## CG7433 CG7433, isoform A in Drosophila melanogaster

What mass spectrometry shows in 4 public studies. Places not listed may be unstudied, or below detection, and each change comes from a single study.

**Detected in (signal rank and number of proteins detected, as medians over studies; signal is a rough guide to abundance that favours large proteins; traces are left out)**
- midgut; no. 220 of 2400 (1 study)
- whole body; no. 400 of 3100 (1 study)
- male accessory gland; no. 830 of 1500 (1 study)
- S2R+ cells; no. 2400 of 4200 (1 study)

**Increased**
- Drosophila S2R+ cells | Fl(2)d knockdown vs lacZ control knockdown | 1.7-fold (n=4)
- Drosophila S2R+ cells | Virilizer knockdown vs lacZ control knockdown | 1.6-fold (n=4)

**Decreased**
- midguts of w1118 Drosophila melanogaster animals | 0 h RPF vs -4 h RPF | 1.6-fold (n=4)